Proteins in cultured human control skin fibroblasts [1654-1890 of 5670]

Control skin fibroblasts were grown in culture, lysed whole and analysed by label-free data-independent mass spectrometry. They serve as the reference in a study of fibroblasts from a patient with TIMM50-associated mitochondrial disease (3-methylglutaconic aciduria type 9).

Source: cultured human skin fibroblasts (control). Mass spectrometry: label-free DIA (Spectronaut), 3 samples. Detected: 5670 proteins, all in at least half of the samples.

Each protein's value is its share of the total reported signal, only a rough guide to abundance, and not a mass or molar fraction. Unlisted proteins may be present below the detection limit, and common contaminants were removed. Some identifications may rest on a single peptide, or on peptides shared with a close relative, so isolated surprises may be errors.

gene	protein name	share (ppm)
UCHL3	Ubiquitin carboxyl-terminal hydrolase isozyme L3	65
RAB12	Ras-related protein Rab-12	65
EXOC7	Exocyst complex component 7	65
DGKA	Diacylglycerol kinase alpha	65
PRKCI	Protein kinase C iota type	64
CHD4	Chromodomain-helicase-DNA-binding protein 4	64
CBX1	Chromobox protein homolog 1	64
COL3A1	Collagen alpha-1(III) chain	64
NOL9	Polynucleotide 5'-hydroxyl-kinase NOL9	64
ARMC6	Armadillo repeat-containing protein 6	64
HSPA13	Heat shock 70 kDa protein 13	64
MVK	Mevalonate kinase	64
PPP4R1	Serine/threonine-protein phosphatase 4 regulatory subunit 1	64
MEAK7	MTOR-associated protein MEAK7	64
SIPA1	Signal-induced proliferation-associated protein 1	64
MRPS23	Small ribosomal subunit protein mS23	64
PPM1G	Protein phosphatase 1G	64
RBX1	E3 ubiquitin-protein ligase RBX1	64
COL16A1	Collagen alpha-1(XVI) chain	64
TRIP4	Activating signal cointegrator 1	64
NIPSNAP2	Protein NipSnap homolog 2	64
GOLIM4	Golgi integral membrane protein 4	63
SYAP1	Synapse-associated protein 1	63
NUP205	Nuclear pore complex protein Nup205	63
ELOVL1	Very long chain fatty acid elongase 1	63
ALAD	Delta-aminolevulinic acid dehydratase	63
GOT1	Aspartate aminotransferase, cytoplasmic	63
MAP4	Microtubule-associated protein 4	63
CD9	CD9 antigen	63
EGFR	Epidermal growth factor receptor	63
TIMM50	Mitochondrial import inner membrane translocase subunit TIM50	63
CRK	Adapter molecule crk	63
MRPL39	Large ribosomal subunit protein mL39	62
PRPF4	U4/U6 small nuclear ribonucleoprotein Prp4	62
EIF3L	Eukaryotic translation initiation factor 3 subunit L	62
L3HYPDH	Trans-3-hydroxy-L-proline dehydratase	62
NOC3L	Nucleolar complex protein 3 homolog	62
PPP2CB	Serine/threonine-protein phosphatase 2A catalytic subunit beta isoform	62
RALB	Ras-related protein Ral-B	62
GALNT5	Polypeptide N-acetylgalactosaminyltransferase 5	62
SKIC2	Superkiller complex protein 2	62
ALDH3A2	Aldehyde dehydrogenase family 3 member A2	62
MRPS27	Small ribosomal subunit protein mS27	62
LOXL2	Lysyl oxidase homolog 2	62
MTAP	S-methyl-5'-thioadenosine phosphorylase	62
SMC1A	Structural maintenance of chromosomes protein 1A	62
TRNT1	CCA tRNA nucleotidyltransferase 1, mitochondrial	62
OCC1	Overexpressed in colon carcinoma 1 protein	62
MCM4	DNA replication licensing factor MCM4	61
RMDN1	Regulator of microtubule dynamics protein 1	61
GOLPH3	Golgi phosphoprotein 3	61
WDR5	WD repeat-containing protein 5	61
PUS1	Pseudouridylate synthase 1 homolog	61
RPF2	Ribosome production factor 2 homolog	61
CCND1	G1/S-specific cyclin-D1	61
CSTF3	Cleavage stimulation factor subunit 3	61
TCEA1	Transcription elongation factor A protein 1	61
NAA50	N-alpha-acetyltransferase 50	61
RETREG3	Reticulophagy regulator 3	61
TBCE	Tubulin-specific chaperone E	61
RPS6KA3	Ribosomal protein S6 kinase alpha-3	61
STOML2	Stomatin-like protein 2, mitochondrial	61
DAPK3	Death-associated protein kinase 3	61
TMEM230	Transmembrane protein 230	61
CASP3	Caspase-3	61
PIGU	GPI-anchor transamidase component PIGU	61
SOS1	Son of sevenless homolog 1	61
NDUFA2	NADH dehydrogenase [ubiquinone] 1 alpha subcomplex subunit 2	61
EIF1	Eukaryotic translation initiation factor 1	61
LSG1	Large subunit GTPase 1 homolog	61
VAPA	Vesicle-associated membrane protein-associated protein A	61
PEX14	Peroxisomal membrane protein PEX14	61
FYCO1	FYVE and coiled-coil domain-containing protein 1	61
SERINC1	Serine incorporator 1	61
ARPC1A	Actin-related protein 2/3 complex subunit 1A	60
KRT7	Keratin, type II cytoskeletal 7	60
UQCRB	Cytochrome b-c1 complex subunit 7	60
GLA	Alpha-galactosidase A	60
NRAS	GTPase NRas	60
CAB39	Calcium-binding protein 39	60
ATAD1	Outer mitochondrial transmembrane helix translocase	60
EPHA2	Ephrin type-A receptor 2	60
SLC7A5	Large neutral amino acids transporter small subunit 1	60
LEMD2	LEM domain-containing protein 2	60
AGFG1	Arf-GAP domain and FG repeat-containing protein 1	60
EIF2B2	Translation initiation factor eIF2B subunit beta	60
SLC25A13	Electrogenic aspartate/glutamate antiporter SLC25A13, mitochondrial	60
CACNA2D1	Voltage-dependent calcium channel subunit alpha-2/delta-1	60
ATP5MF	ATP synthase F(0) complex subunit f, mitochondrial	60
UTP15	U3 small nucleolar RNA-associated protein 15 homolog	60
DHRS7B	Dehydrogenase/reductase SDR family member 7B	59
GALM	Galactose mutarotase	59
UBE3C	Ubiquitin-protein ligase E3C	59
TPMT	Thiopurine S-methyltransferase	59
RPL22L1	Ribosomal protein eL22-like	59
REXO2	Oligoribonuclease, mitochondrial	59
MAN1B1	Endoplasmic reticulum mannosyl-oligosaccharide 1,2-alpha-mannosidase	59
IK	Protein Red	59
PXDN	Peroxidasin homolog	59
NTPCR	Cancer-related nucleoside-triphosphatase	59
RRS1	Ribosome biogenesis regulatory protein homolog	59
ATP1B1	Sodium/potassium-transporting ATPase subunit beta-1	59
MTREX	Exosome RNA helicase MTR4	59
PSMB9	Proteasome subunit beta type-9	59
UCKL1	Uridine-cytidine kinase-like 1	59
GRWD1	Glutamate-rich WD repeat-containing protein 1	58
FAM162A	Protein FAM162A	58
DHX30	ATP-dependent RNA helicase DHX30	58
PGM2L1	Glucose 1,6-bisphosphate synthase	58
LLGL1	Lethal(2) giant larvae protein homolog 1	58
CALM1/CALM2/CALM3	Calmodulin-1	58
TBX15	T-box transcription factor TBX15	58
HK2	Hexokinase-2	58
SERPINB9	Serpin B9	58
ZPR1	Zinc finger protein ZPR1	58
DDX5	Probable ATP-dependent RNA helicase DDX5	58
GJA1	Gap junction alpha-1 protein	58
NTMT1	N-terminal Xaa-Pro-Lys N-methyltransferase 1	58
HMOX2	Heme oxygenase 2	58
ALDH2	Aldehyde dehydrogenase, mitochondrial	58
PIEZO1	Piezo-type mechanosensitive ion channel component 1	58
MMUT	Methylmalonyl-CoA mutase, mitochondrial	58
PMM2	Phosphomannomutase 2	58
RAD23A	UV excision repair protein RAD23 homolog A	58
HECTD1	E3 ubiquitin-protein ligase HECTD1	58
SMARCA5	SWI/SNF-related matrix-associated actin-dependent regulator of chromatin subfamily A member 5	58
ZNF428	Zinc finger protein 428	58
SNAP23	Synaptosomal-associated protein 23	57
GRSF1	G-rich sequence factor 1	57
EPN1	Epsin-1	57
TDRD3	Tudor domain-containing protein 3	57
HM13	Signal peptide peptidase	57
MPC2	Mitochondrial pyruvate carrier 2	57
ADO	2-aminoethanethiol dioxygenase	57
MICOS13	MICOS complex subunit MIC13	57
TMEM192	Transmembrane protein 192	57
TRIP13	Pachytene checkpoint protein 2 homolog	57
PTPN14	Tyrosine-protein phosphatase non-receptor type 14	57
CPSF3	Cleavage and polyadenylation specificity factor subunit 3	57
SNRPC	U1 small nuclear ribonucleoprotein C	57
QDPR	Dihydropteridine reductase	57
CRYBG1	Beta/gamma crystallin domain-containing protein 1	57
EMILIN1	EMILIN-1	57
CREG1	Protein CREG1	57
FARSA	Phenylalanine--tRNA ligase alpha subunit	57
GABARAPL2	Gamma-aminobutyric acid receptor-associated protein-like 2	57
HSPA1A/HSPA1B	Heat shock 70 kDa protein 1A	57
RRP9	U3 small nucleolar RNA-interacting protein 2	57
PSMG2	Proteasome assembly chaperone 2	57
ADAR	Double-stranded RNA-specific adenosine deaminase	57
MYO1B	Unconventional myosin-Ib	57
EMG1	Ribosomal RNA small subunit methyltransferase NEP1	56
SYNGR2	Synaptogyrin-2	56
GSS	Glutathione synthetase	56
OSBP	Oxysterol-binding protein 1	56
UBQLN1	Ubiquilin-1	56
KHDRBS3	KH domain-containing, RNA-binding, signal transduction-associated protein 3	56
CSPG4	Chondroitin sulfate proteoglycan 4	56
MRPL12	Large ribosomal subunit protein bL12m	56
STAM2	Signal transducing adapter molecule 2	56
HABP4	Intracellular hyaluronan-binding protein 4	56
STARD3NL	STARD3 N-terminal-like protein	56
MRPL15	Large ribosomal subunit protein uL15m	56
ISLR	Immunoglobulin superfamily containing leucine-rich repeat protein	56
PTRH2	Peptidyl-tRNA hydrolase 2, mitochondrial	56
NUMBL	Numb-like protein	55
ZZEF1	Zinc finger ZZ-type and EF-hand domain-containing protein 1	55
FRMD6	FERM domain-containing protein 6	55
NDUFA6	NADH dehydrogenase [ubiquinone] 1 alpha subcomplex subunit 6	55
CHMP1B	Charged multivesicular body protein 1b	55
TOR4A	Torsin-4A	55
GALNS	N-acetylgalactosamine-6-sulfatase	55
PEA15	Astrocytic phosphoprotein PEA-15	55
ARHGAP35	Rho GTPase-activating protein 35	55
PMPCA	Mitochondrial-processing peptidase subunit alpha	55
THUMPD1	THUMP domain-containing protein 1	55
PXMP2	Peroxisomal membrane protein 2	55
MAP2K4	Dual specificity mitogen-activated protein kinase kinase 4	55
SLC35F6	Solute carrier family 35 member F6	55
PGP	Glycerol-3-phosphate phosphatase	55
M6PR	Cation-dependent mannose-6-phosphate receptor	55
BPGM	Bisphosphoglycerate mutase	55
NUP160	Nuclear pore complex protein Nup160	55
DUSP3	Dual specificity protein phosphatase 3	55
PITPNA	Phosphatidylinositol transfer protein alpha isoform	55
SRGAP1	SLIT-ROBO Rho GTPase-activating protein 1	55
POGLUT3	Protein O-glucosyltransferase 3	55
WDR6	tRNA (34-2'-O)-methyltransferase regulator WDR6	54
FAS	Tumor necrosis factor receptor superfamily member 6	54
STUB1	E3 ubiquitin-protein ligase CHIP	54
MPG	DNA-3-methyladenine glycosylase	54
NDRG1	Protein NDRG1	54
CCDC93	Coiled-coil domain-containing protein 93	54
COL15A1	Collagen alpha-1(XV) chain	54
PIK3R4	Phosphoinositide 3-kinase regulatory subunit 4	54
NDUFA8	NADH dehydrogenase [ubiquinone] 1 alpha subcomplex subunit 8	54
MPC1	Mitochondrial pyruvate carrier 1	54
MMAB	Corrinoid adenosyltransferase MMAB	54
TIMP3	Metalloproteinase inhibitor 3	54
TUBG1	Tubulin gamma-1 chain	54
POLR1C	DNA-directed RNA polymerases I and III subunit RPAC1	54
SUPT5H	Transcription elongation factor SPT5	54
UBXN6	UBX domain-containing protein 6	54
NDUFS4	NADH dehydrogenase [ubiquinone] iron-sulfur protein 4, mitochondrial	54
YTHDF2	YTH domain-containing family protein 2	54
HOOK2	Protein Hook homolog 2	54
TST	Thiosulfate sulfurtransferase	54
DAP3	Small ribosomal subunit protein mS29	54
PTPN9	Tyrosine-protein phosphatase non-receptor type 9	54
SEL1L	Protein sel-1 homolog 1	54
SLC25A20	Mitochondrial carnitine/acylcarnitine carrier protein	54
TRIM32	E3 ubiquitin-protein ligase TRIM32	54
GOPC	Golgi-associated PDZ and coiled-coil motif-containing protein	54
STX18	Syntaxin-18	54
PLEKHO2	Pleckstrin homology domain-containing family O member 2	54
YIPF3	Protein YIPF3	54
CFAP20	Cilia- and flagella-associated protein 20	54
GSDME	Gasdermin-E	53
POLDIP2	Polymerase delta-interacting protein 2	53
HSDL2	Hydroxysteroid dehydrogenase-like protein 2	53
SYNJ2BP	Synaptojanin-2-binding protein	53
SPTLC2	Serine palmitoyltransferase 2	53
COMMD4	COMM domain-containing protein 4	53
SNRPB2	U2 small nuclear ribonucleoprotein B''	53
AGPAT2	1-acyl-sn-glycerol-3-phosphate acyltransferase beta	53
NCK1	SH2/SH3 adapter protein NCK1	53
CIAO1	Probable cytosolic iron-sulfur protein assembly protein CIAO1	53
ETF1	Eukaryotic peptide chain release factor subunit 1	53
WDR3	WD repeat-containing protein 3	53
H1-2	Histone H1.2	53
ALG11	GDP-Man:Man(3)GlcNAc(2)-PP-Dol alpha-1,2-mannosyltransferase	53
PPFIA1	Liprin-alpha-1	53
RBMS2	RNA-binding motif, single-stranded-interacting protein 2	53
EPS15	Epidermal growth factor receptor substrate 15	53
COX5B	Cytochrome c oxidase subunit 5B, mitochondrial	53
CNPY3	Protein canopy homolog 3	53
LACTB	Serine beta-lactamase-like protein LACTB, mitochondrial	53